Title: Hgd, Homogentisate 1,2-dioxygenase in Mus musculus

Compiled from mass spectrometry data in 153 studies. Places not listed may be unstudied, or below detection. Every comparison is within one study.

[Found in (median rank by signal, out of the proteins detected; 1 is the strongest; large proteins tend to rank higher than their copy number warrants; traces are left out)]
* liver [no. 170 of 4300 (99 studies, middle half 100 to 270)]
* kidney cortex [no. 120 of 1700 (1 study)]
* kidney [no. 270 of 4600 (27 studies, middle half 200 to 370)]
* hepatocytes [no. 260 of 3600 (6 studies, 68 to 1500)]
* kidney tubules [no. 440 of 6100 (2 studies, 400 to 490)]
* urine [no. 260 of 1300 (2 studies, 240 to 290)]
* kidney (Mus musculus with Mouse kidney parvovirus) [no. 360 of 2100 (1 study)]
* blood plasma (Mus musculus with Candida albicans) [no. 180 of 450 (1 study)]
* primary hepatocytes [no. 640 of 4900 (2 studies, 140 to 1100)]
* blood serum [no. 560 of 950 (2 studies, 420 to 700)]
* glomerulus [no. 1300 of 5100 (4 studies, 560 to 2600)]
* quadriceps muscle [no. 1400 of 4000 (1 study)]
* blood myeloid cells [no. 1900 of 6000 (1 study)]
* subcutaneous adipose tissue [no. 2300 of 8700 (1 study)]
* visceral adipose tissue [no. 2700 of 8700 (1 study)]
* glomeruli [no. 3500 of 9700 (1 study)]
* liver sinusoidal endothelial cells [no. 3400 of 6500 (1 study)]
* calvaria [no. 3000 of 4600 (1 study)]
* kidney glomerulus [no. 4500 of 8800 (1 study)]
* peritoneal macrophages [no. 4000 of 6800 (1 study)]
* brown adipose tissue [no. 4800 of 7900 (1 study)]
* embryonic fibroblasts [no. 5400 of 8800 (1 study)]

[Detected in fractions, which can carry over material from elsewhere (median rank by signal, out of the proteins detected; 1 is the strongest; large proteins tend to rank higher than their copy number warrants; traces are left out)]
* liver, cytoplasm [no. 67 of 6600 (1 study)]
* primary hepatocytes, culture medium [no. 80 of 2900 (1 study)]
* liver, membranes [no. 120 of 3500 (1 study)]
* hepatocytes, culture medium [no. 89 of 1400 (1 study)]
* liver, post-nuclear supernatant [no. 170 of 3800 (1 study)]
* kidney, extracted fraction [no. 240 of 2300 (1 study)]
* liver, extracellular vesicles [no. 210 of 1400 (1 study)]
* liver, nuclear extract [no. 560 of 6500 (1 study)]
* kidney, nuclear extract [no. 610 of 7200 (1 study)]
* Melan-A cells, extracellular vesicles [no. 220 of 830 (1 study)]
* brain endothelial cells, extracellular vesicles [no. 820 of 4900 (1 study)]

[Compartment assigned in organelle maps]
* cytoplasm [liver]

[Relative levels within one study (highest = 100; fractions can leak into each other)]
* liver 100, kidney 51, lung 30, skeletal muscle 30, down to spleen 22
* liver 100, kidney 57, brain 5
* kidney 100
* liver 100, kidney 47, brain 11
* liver 100, kidney 76

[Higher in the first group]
* 5 days after Trypanosoma brucei brucei infection vs before infection, in haptoglobin-knockout mice — blood plasma of haptoglobin-knockout mice — quantified only in Hp-/-, infected (n=4)
* 12 days after Trypanosoma brucei brucei infection vs before infection, in haptoglobin-knockout mice — blood plasma of haptoglobin-knockout mice — quantified only in Hp-/-, infected (n=3)
* CD3/CD28 activation for 48 h vs non-stimulated, empty vector — primary CD4+ T cells from mice transduced with an empty vector — quantified only in Control 48 h (n=4)
* 4 weeks vs 1 week of age — kidney of C57BL/6J mice — 6.9x (n=10)
* NPLC0393 vs no NPLC0393, both with CCl4 — liver of male C57BL/6 mice — 1.7x (n=3)
* 4 weeks vs 1 week of age — liver of C57BL/6J mice — 2.5x (n=10)
* long-acting glucagon analogue vs vehicle, chow diet — liver of mice — 2x (n=4)
* LPS (24 h) vs untreated — mouse RAW 264.7 macrophage cells — 1.5x (n=3)

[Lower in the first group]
* unilateral ureteral obstruction vs sham operation — kidney of adult mice — 19x (n=5)
* Pkd1nl/nl vs wild type — extracted fraction of kidneys from mice — 2.8x (n=4)
* liver-specific Uox knockout vs control — kidney of mice with hepatocyte-specific Uox deletion and control mice — 1.6x (n=6)
* DEN-induced tumor vs saline-treated liver — mitochondria isolated from liver of adult C3H/HeJ mice — 4.9x (n=8)
* DEN-induced tumor vs nontumor tissue of DEN-treated mice — mitochondria isolated from liver of adult C3H/HeJ mice — 4x (n=9)
* Apc/Smad4 intestinal cancer cachexia vs wild-type littermates, females — liver of C57BL/6N-background mice — 1.8x (n=2)
* Apc/Smad4 intestinal cancer cachexia vs wild-type littermates, males — liver of C57BL/6N-background mice — 1.8x (n=2)
* SEKI melanoma xenograft cachexia vs tumour-free controls, females — liver of BALB/c nude mice — 1.4x (n=2)
* CDAHFD vs regular chow — liver of mice — 1.7x (n=6)
* CCl4 vs olive oil control — liver of male C57BL/6 mice — 1.6x (n=3)
* MYC-driven hepatocellular carcinoma (MYC on) vs normal liver (MYC off) — liver of LAP-tTA/tetO-MYC mice — 5.1x (n=9)
* liver-specific Lonp1 knockout vs wild type — liver of mice — 2.2x (n=3)

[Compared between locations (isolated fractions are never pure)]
* kidney vs brain — Mus musculus — 12x higher (n=2)
* kidney vs brain — Mus musculus — 4.1x higher (n=2)
* kidney vs liver, ZT7 — Mus musculus nuclear extract — 1.7x lower (n=3)
* liver vs kidney — Mus musculus — 1.9x higher (n=4)
* liver vs brain — Mus musculus — 22x higher (n=2)
* liver vs brain — Mus musculus — 8.7x higher (n=2)
* lung vs kidney — Mus musculus — quantified only in kidney (n=3)
* lung vs liver, ZT7 — Mus musculus nuclear extract — quantified only in Liver ZT7 (n=3)
* lung vs liver, ZT10 — Mus musculus nuclear extract — quantified only in Liver ZT10 (n=3)

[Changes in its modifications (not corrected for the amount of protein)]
* S440 phosphorylation (O09173): long-acting glucagon analogue vs vehicle, wild type on high-fat diet — liver of mice — 2.2x higher (n=4)